== Lutropin subunit beta (LHB) in Sus scrofa ==

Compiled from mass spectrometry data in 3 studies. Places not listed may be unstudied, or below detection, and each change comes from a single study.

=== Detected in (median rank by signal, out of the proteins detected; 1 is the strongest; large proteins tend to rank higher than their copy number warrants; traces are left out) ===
- adenohypophysis	#20 of 2600 (1 study)
- sperm	#810 of 1700 (1 study)
- sperm	#1000 of 1800 (1 study)